**Danio rerio Nucleoside diphosphate kinase (nme2a) [Q6PC37]**

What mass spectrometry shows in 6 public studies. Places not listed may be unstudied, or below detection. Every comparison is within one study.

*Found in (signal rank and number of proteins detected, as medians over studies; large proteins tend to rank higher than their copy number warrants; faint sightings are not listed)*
* eye [no. 210 of 1700 (2 studies, 180 to 240)]
* gastrointestinal tract [no. 390 of 1700 (1 study)]
* testis [no. 600 of 1100 (1 study)]
* sperm [no. 1700 of 4700 (1 study)]
* atrium [no. 2900 of 5300 (1 study)]

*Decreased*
* bbs1 knockout vs wild type, in whole eyes of adult zebrafish: 2.5× (n=4)